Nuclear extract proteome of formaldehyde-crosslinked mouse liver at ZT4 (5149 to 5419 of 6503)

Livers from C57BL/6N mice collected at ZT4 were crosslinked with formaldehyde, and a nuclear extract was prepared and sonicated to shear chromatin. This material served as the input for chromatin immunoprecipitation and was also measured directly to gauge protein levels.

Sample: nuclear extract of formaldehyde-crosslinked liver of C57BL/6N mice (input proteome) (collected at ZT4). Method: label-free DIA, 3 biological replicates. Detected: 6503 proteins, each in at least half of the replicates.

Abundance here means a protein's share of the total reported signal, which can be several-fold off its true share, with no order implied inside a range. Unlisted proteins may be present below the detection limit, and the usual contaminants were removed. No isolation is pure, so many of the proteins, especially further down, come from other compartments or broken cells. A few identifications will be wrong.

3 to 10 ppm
gene	accession	protein name
2410004B18Rik	D6RCI4	Isoform of Q9CWU4, RIKEN cDNA 2410004B18 gene
A430005L14Rik	E9PUH0	Isoform of Q80WR5, RIKEN cDNA A430005L14 gene
Abcg2	Q7TMS5	Broad substrate specificity ATP-binding cassette transporter ABCG2
Abi3	Q8BYZ1	ABI gene family member 3
Adam17	Q9Z0F8	Disintegrin and metalloproteinase domain-containing protein 17
Adrm1	Q9JKV1	Proteasomal ubiquitin receptor ADRM1
Agpat2	Q8K3K7	1-acyl-sn-glycerol-3-phosphate acyltransferase beta
Agpat5	Q9D1E8	1-acyl-sn-glycerol-3-phosphate acyltransferase epsilon
Akap10	O88845	A-kinase anchor protein 10, mitochondrial
Akt1	P31750	RAC-alpha serine/threonine-protein kinase
Aldoc	P05063	Fructose-bisphosphate aldolase C
Alg13	Q9D8C3	UDP-N-acetylglucosamine transferase subunit ALG13
Als2cl	Q60I26	ALS2 C-terminal-like protein
Ankmy2	Q3TPE9	Ankyrin repeat and MYND domain-containing protein 2
Ankrd27	Q3UMR0	Ankyrin repeat domain-containing protein 27
Anks4b	Q8K3X6	Ankyrin repeat and SAM domain-containing protein 4B
Ankzf1	Q80UU1	tRNA endonuclease ANKZF1
Ano6	Q6P9J9	Anoctamin-6
Ap4m1	Q9JKC7	AP-4 complex subunit mu-1
Arhgap26	Q6ZQ82	Rho GTPase-activating protein 26
Arhgdib	Q61599	Rho GDP-dissociation inhibitor 2
Arhgef18	Q6P9R4	Rho guanine nucleotide exchange factor 18
Arhgef19	Q8BWA8	Rho guanine nucleotide exchange factor 19
Arl6ip5	Q8R5J9	PRA1 family protein 3
Armc8	Q9DBR3	Armadillo repeat-containing protein 8
Atn1	O35126	Atrophin-1
Atp6v0c	P63082	V-type proton ATPase 16 kDa proteolipid subunit c
Baz1a	O88379	Bromodomain adjacent to zinc finger domain protein 1A
Bcl9l	Q67FY2	B-cell CLL/lymphoma 9-like protein
Bco2	Q99NF1	Carotenoid-cleaving dioxygenase, mitochondrial
Bicra	F8VPZ9	BRD4-interacting chromatin-remodeling complex-associated protein
Bles03	Q8VD62	UPF0696 protein C11orf68 homolog
Blmh	Q8R016	Bleomycin hydrolase
Borcs5	Q9D920	BLOC-1-related complex subunit 5
Bpnt2	Q80V26	Golgi-resident adenosine 3',5'-bisphosphate 3'-phosphatase
Brd9	Q3UQU0	Bromodomain-containing protein 9
C1s1	Q8CG14	Complement C1s-1 subcomponent
Cage1	Q5IR70	Cancer-associated gene 1 protein homolog
Cant1	Q8VCF1	Soluble calcium-activated nucleotidase 1
Capn7	Q9R1S8	Calpain-7
Casp1	P29452	Caspase-1
Cc2d1a	Q8K1A6	Coiled-coil and C2 domain-containing protein 1A
Ccdc127	Q3TC33	Coiled-coil domain-containing protein 127
Ccdc134	Q8C7V8	Coiled-coil domain-containing protein 134
Ccdc180	J3QNE4	Coiled-coil domain containing 180
Ccdc91	Q9D8L5	Coiled-coil domain-containing protein 91
Ccnl1	Q52KE7	Cyclin-L1
Cd274	Q9EP73	Programmed cell death 1 ligand 1
Cdc23	Q8BGZ4	Cell division cycle protein 23 homolog
Cdc42bpg	Q80UW5	Serine/threonine-protein kinase MRCK gamma
Cdipt	Q8VDP6	CDP-diacylglycerol--inositol 3-phosphatidyltransferase
Cdk17	Q8K0D0	Cyclin-dependent kinase 17
Cep85	Q8BMK0	Centrosomal protein of 85 kDa
Cfi	Q61129	Complement factor I
Chkb	O55229	Choline/ethanolamine kinase
Chmp1a	Q921W0	Charged multivesicular body protein 1a
Ciao2a	Q9DCL2	Cytosolic iron-sulfur assembly component 2A
Cic	Q924A2	Protein capicua homolog
Clp1	Q99LI9	Polyribonucleotide 5'-hydroxyl-kinase Clp1
Cnot3	Q8K0V4	CCR4-NOT transcription complex subunit 3
Cnpy4	Q8BQ47	Protein canopy homolog 4
Cox20	Q9D7J4	Cytochrome c oxidase assembly protein COX20, mitochondrial
Crtc2	Q3U182	CREB-regulated transcription coactivator 2
Cybb	Q61093	NADPH oxidase 2
Cyld	Q80TQ2	Ubiquitin carboxyl-terminal hydrolase CYLD
Cyp7a1	Q64505	Cytochrome P450 7A1
Dab2ip	Q3UHC7	Disabled homolog 2-interacting protein
Dach1	Q9QYB2	Dachshund homolog 1
Dars2	Q8BIP0	Aspartate--tRNA ligase, mitochondrial
Daxx	O35613	Death domain-associated protein 6
Dcaf6	Q9DC22	DDB1- and CUL4-associated factor 6
Ddc	O88533	Aromatic-L-amino-acid decarboxylase
Ddx24	Q9ESV0	ATP-dependent RNA helicase DDX24
Ddx27	Q921N6	Probable ATP-dependent RNA helicase DDX27
Dis3l	Q8C0S1	DIS3-like exonuclease 1
Dmtn	Q9WV69	Dematin
Dnajc12	Q9R022	DnaJ homolog subfamily C member 12
Dock9	Q8BIK4	Dedicator of cytokinesis protein 9
Dyrk1a	Q61214	Dual specificity tyrosine-phosphorylation-regulated kinase 1A
Ehmt2	Q9Z148	Histone-lysine N-methyltransferase EHMT2
Eml3	Q8VC03	Echinoderm microtubule-associated protein-like 3
Epb41l4b	Q9JMC8	Band 4.1-like protein 4B
Epc1	Q8C9X6	Enhancer of polycomb homolog 1
Exoc3l2	D3YUP5	Exocyst complex component 3-like 2
Exog	Q8C163	Nuclease EXOG, mitochondrial
Fas	P25446	Tumor necrosis factor receptor superfamily member 6
Fgd2	Q8BY35	FYVE, RhoGEF and PH domain-containing protein 2
Fhod1	Q6P9Q4	FH1/FH2 domain-containing protein 1
Fmc1	Q9CR13	Protein FMC1 homolog
Foxp4	Q9DBY0	Forkhead box protein P4
Frem1	Q684R7	FRAS1-related extracellular matrix protein 1
Fryl	F8VQ05	FRY like transcription coactivator
Fyb2	A2A995	FYN-binding protein 2
Gabarapl2	P60521	Gamma-aminobutyric acid receptor-associated protein-like 2
Gba1	P17439	Lysosomal acid glucosylceramidase
Gbp3	Q61107	Guanylate-binding protein 3
Gm12250	Q0GUM3	Interferon-gamma-inducible GTPase 10
Gm2a	Q60648	Ganglioside GM2 activator
Gp1bb	P56400	Platelet glycoprotein Ib beta chain
Gp9	O88186	Platelet glycoprotein IX
Gpatch2	Q7TQC7	G patch domain-containing protein 2
Grk2	Q99MK8	Beta-adrenergic receptor kinase 1
Gtf2e1	Q9D0D5	General transcription factor IIE subunit 1
Gtpbp3	Q923K4	5-taurinomethyluridine-[tRNA] synthase subunit GTPB3, mitochondrial
Heatr5a	Q5PRF0	HEAT repeat-containing protein 5A
Hpn	O35453	Serine protease hepsin
Hspa2	P17156	Heat shock-related 70 kDa protein 2
Ikzf5	Q8BU00	Zinc finger protein Pegasus
Il6st	Q00560	Interleukin-6 receptor subunit beta
Ipo11	Q8K2V6	Importin-11
Irak4	Q8R4K2	Interleukin-1 receptor-associated kinase 4
Itga9	B8JK39	Integrin alpha-9
Itgb3	O54890	Integrin beta-3
Itpr3	P70227	Inositol 1,4,5-trisphosphate-gated calcium channel ITPR3
Jak1	P52332	Tyrosine-protein kinase JAK1
Kif16b	B1AVY7	Kinesin-like protein KIF16B
Kmt2c	Q8BRH4	Histone-lysine N-methyltransferase 2C
Knop1	Q9Z2Q2	Lysine-rich nucleolar protein 1
Lad1	P57016	Ladinin-1
Lipt2	Q9D009	Octanoyl-[acyl-carrier-protein]:protein N-octanoyltransferase LIPT2, mitochondrial
Lman2l	P59481	VIP36-like protein
Lnpep	Q8C129	Leucyl-cystinyl aminopeptidase
Lrch1	P62046	Leucine-rich repeat and calponin homology domain-containing protein 1
Lrch3	Q8BVU0	DISP complex protein LRCH3
Mafb	P54841	Transcription factor MafB
Maged1	Q9QYH6	Melanoma-associated antigen D1
Map3k5	O35099	Mitogen-activated protein kinase kinase kinase 5
Mars2	Q499X9	Methionine--tRNA ligase, mitochondrial
Masp2	Q91WP0	Mannan-binding lectin serine protease 2
Mast2	Q60592	Microtubule-associated serine/threonine-protein kinase 2
Mcm3	P25206	DNA replication licensing factor MCM3
Mcur1	Q9CXD6	Mitochondrial calcium uniporter regulator 1
Med21	Q9CQ39	Mediator of RNA polymerase II transcription subunit 21
Med29	Q9DB91	Mediator of RNA polymerase II transcription subunit 29
Msh6	P54276	DNA mismatch repair protein Msh6
Msrb3	Q8BU85	Methionine-R-sulfoxide reductase B3, mitochondrial
Mtch1	Q791T5	Mitochondrial carrier homolog 1
Mtr	A6H5Y3	Methionine synthase
Mvd	Q99JF5	Diphosphomevalonate decarboxylase
Mybpc2	Q5XKE0	Myosin-binding protein C, fast-type
Myd88	P22366	Myeloid differentiation primary response protein MyD88
Naa25	Q8BWZ3	N-alpha-acetyltransferase 25, NatB auxiliary subunit
Naa30	Q8CES0	N-alpha-acetyltransferase 30
Ncdn	Q9Z0E0	Neurochondrin
Ncoa4	Q5U4H9	Nuclear receptor coactivator 4
Neu1	O35657	Sialidase-1
Nhsl1	Q8CAF4	NHS-like protein 1
Nme7	Q9QXL8	Nucleoside diphosphate kinase homolog 7
Npc2	Q9Z0J0	NPC intracellular cholesterol transporter 2
Nrbp1	Q99J45	Nuclear receptor-binding protein
Nrf1	Q9WU00	Nuclear respiratory factor 1
Nsmce1	Q9D720	Non-structural maintenance of chromosomes element 1 homolog
Nt5c3b	Q3UFY7	7-methylguanosine phosphate-specific 5'-nucleotidase
Ntaq1	Q80WB5	Protein N-terminal glutamine amidohydrolase
Ntmt1	Q8R2U4	N-terminal Xaa-Pro-Lys N-methyltransferase 1
Nudcd1	Q6PIP5	NudC domain-containing protein 1
Ogfod2	Q9CQ04	2-oxoglutarate and iron-dependent oxygenase domain-containing protein 2
Otud3	B1AZ99	OTU domain-containing protein 3
Pan2	Q8BGF7	PAN2-PAN3 deadenylation complex catalytic subunit Pan2
Pank4	Q80YV4	4'-phosphopantetheine phosphatase
Paox	Q8C0L6	Peroxisomal N(1)-acetyl-spermine/spermidine oxidase
Papss1	Q60967	Bifunctional 3'-phosphoadenosine 5'-phosphosulfate synthase 1
Pcdh18	Q8VHR0	Protocadherin 18
Pcnt	P48725	Pericentrin
Pex10	B1AUE5	Peroxisome biogenesis factor 10
Phc3	Q8CHP6	Polyhomeotic-like protein 3
Phrf1	A6H619	PHD and RING finger domain-containing protein 1
Pikfyve	Q9Z1T6	1-phosphatidylinositol 3-phosphate 5-kinase
Pitpnm2	Q6ZPQ6	Membrane-associated phosphatidylinositol transfer protein 2
Pla2g6	P97819	85/88 kDa calcium-independent phospholipase A2
Pold2	O35654	DNA polymerase delta subunit 2
Ppp1r13b	Q62415	Apoptosis-stimulating of p53 protein 1
Ppp6r2	Q8R3Q2	Serine/threonine-protein phosphatase 6 regulatory subunit 2
Prkci	Q62074	Protein kinase C iota type
Prmt9	Q3U3W5	Protein arginine N-methyltransferase 9
Prorp	Q8JZY4	Mitochondrial ribonuclease P catalytic subunit
Proz	Q9CQW3	Vitamin K-dependent protein Z
Psd3	Q2PFD7	PH and SEC7 domain-containing protein 3
Psmb9	P28076	Proteasome subunit beta type-9
Ptgfrn	Q9WV91	Prostaglandin F2 receptor negative regulator
Ptms	Q9D0J8	Parathymosin
Ptpn9	O35239	Tyrosine-protein phosphatase non-receptor type 9
Pxdc1	Q8JZU6	PX domain-containing protein 1
Pxk	Q8BX57	PX domain-containing protein kinase-like protein
Pycr2	Q922Q4	Pyrroline-5-carboxylate reductase 2
Pyhin1	Q8BV49	Pyrin and HIN domain-containing protein 1
Q8WUR0	Q8WUR0	Protein C19orf12 homolog
Q9D9H8	Q9D9H8	Mitochondrial protein C2orf69 homolog
QNG1	G3X8U3	Queuosine 5'-phosphate N-glycosylase/hydrolase
Rad54l2	Q99NG0	Helicase ARIP4
Ralbp1	Q62172	RalA-binding protein 1
Ranbp9	P69566	Ran-binding protein 9
Rasal2	D3YUS5	Isoform of E9PW37, RAS protein activator like 2
Rb1cc1	Q9ESK9	RB1-inducible coiled-coil protein 1
Rbsn	Q80Y56	Rabenosyn-5
Rere	Q80TZ9	Arginine-glutamic acid dipeptide repeats protein
Rhpn2	Q8BWR8	Rhophilin-2
Rnf11	Q9QYK7	RING finger protein 11
Rsrc2	A2RTL5	Arginine/serine-rich coiled-coil protein 2
Sbno1	Q689Z5	Protein strawberry notch homolog 1
Scamp1	Q8K021	Secretory carrier-associated membrane protein 1
Scoc	Q78YZ6	Short coiled-coil protein
Serpina3n	Q91WP6	Serine protease inhibitor A3N
Setx	A2AKX3	Probable helicase senataxin
Sfxn5	Q925N0	Sideroflexin-5
Sh3bp1	P55194	SH3 domain-binding protein 1
Slc20a2	Q80UP8	Sodium-dependent phosphate transporter 2
Slc25a12	Q8BH59	Electrogenic aspartate/glutamate antiporter SLC25A12, mitochondrial
Slc29a1	Q9JIM1	Equilibrative nucleoside transporter 1
Slc67a1	Q78KK3	Solute carrier family 22 member 18
Sowahb	Q8BZW2	Ankyrin repeat domain-containing protein SOWAHB
Spg11	Q3UHA3	Spatacsin
St3gal5	O88829	Lactosylceramide alpha-2,3-sialyltransferase
Stk10	O55098	Serine/threonine-protein kinase 10
Stk38l	Q7TSE6	Serine/threonine-protein kinase 38-like
Stra6l	Q9DBN1	Stimulated by retinoic acid gene 6 protein-like
Tax1bp1	Q3UKC1	Tax1-binding protein 1 homolog
Tbc1d2b	Q3U0J8	TBC1 domain family member 2B
Tfcp2	Q9ERA0	Alpha-globin transcription factor CP2
Tmed1	Q3V009	Transmembrane emp24 domain-containing protein 1
Tmem143	Q8VD26	Transmembrane protein 143
Tmem209	Q8BRG8	Transmembrane protein 209
Toe1	Q9D2E2	Target of EGR1 protein 1
Trappc6b	Q9D289	Trafficking protein particle complex subunit 6B
Trim24	Q64127	Transcription intermediary factor 1-alpha
Trim47	Q8C0E3	E3 ubiquitin-protein ligase TRIM47
Trmt1l	A2RSY6	tRNA (guanine(27)-N(2))-dimethyltransferase
Trmt2a	Q8BNV1	tRNA (uracil-5-)-methyltransferase homolog A
Trpm7	Q923J1	Transient receptor potential cation channel subfamily M member 7
Tsc22d2	E9Q7M2	TSC22 domain family protein 2
Ttc4	Q8R3H9	Tetratricopeptide repeat protein 4
Twf2	Q9Z0P5	Twinfilin-2
Tyw1	Q8BJM7	S-adenosyl-L-methionine-dependent tRNA 4-demethylwyosine synthase TYW1
Tyw3	Q8BSA9	tRNA wybutosine-synthesizing protein 3 homolog
Ubr5	Q80TP3	E3 ubiquitin-protein ligase UBR5
Ufsp1	Q9CZP0	Ufm1-specific protease 1
Ulk1	O70405	Serine/threonine-protein kinase ULK1
Ulk3	Q3U3Q1	Serine/threonine-protein kinase ULK3
Uqcc4	Q6RUT7	Ubiquinol-cytochrome c reductase complex assembly factor 4
Usp25	P57080	Ubiquitin carboxyl-terminal hydrolase 25
Usp54	Q8BL06	Ubiquitin carboxyl-terminal hydrolase 54
Usp8	Q80U87	Ubiquitin carboxyl-terminal hydrolase 8
Utp11	Q9CZJ1	Probable U3 small nucleolar RNA-associated protein 11
Utp15	Q8C7V3	U3 small nucleolar RNA-associated protein 15 homolog
Utp18	Q5SSI6	U3 small nucleolar RNA-associated protein 18 homolog
Utp20	Q5XG71	Small subunit processome component 20 homolog
Utp4	Q8R2N2	U3 small nucleolar RNA-associated protein 4 homolog
Vipas39	Q8BGQ1	Spermatogenesis-defective protein 39 homolog
Vnn1	Q9Z0K8	Pantetheinase
Vps39	Q8R5L3	Vam6/Vps39-like protein
Vps50	Q8CI71	Syndetin
Wdr36	Q3TA68	Isoform of Q3TAQ9, WD repeat domain 36
Wdr46	Q9Z0H1	WD repeat-containing protein 46
Wipf1	Q8K1I7	WAS/WASL-interacting protein family member 1
Wwp1	Q8BZZ3	NEDD4-like E3 ubiquitin-protein ligase WWP1
Xpo4	Q9ESJ0	Exportin-4
Xpo5	Q924C1	Exportin-5
Yap1	P46938	Transcriptional coactivator YAP1
Zbp1	Q9QY24	Z-DNA-binding protein 1
Zfand3	Q497H0	AN1-type zinc finger protein 3
Zfand6	Q9DCH6	AN1-type zinc finger protein 6
Zfp869	Q9DC47	Zinc finger protein 869
Zfp91	Q62511	E3 ubiquitin-protein ligase ZFP91
Zfpm1	O35615	Zinc finger protein ZFPM1
Zfx	P17012	Zinc finger X-chromosomal protein
Zkscan1	Q8BGS3	Zinc finger protein with KRAB and SCAN domains 1
Zmynd8	A2A483	Isoform of A2A484, Zinc finger, MYND-type containing 8
Znf622	Q91VY9	Cytoplasmic 60S subunit biogenesis factor ZNF622
Znf740	Q6NZQ6	Zinc finger protein 740
Zswim8	Q3UHH1	Zinc finger SWIM domain-containing protein 8
Zzz3	Q6KAQ7	ZZ-type zinc finger-containing protein 3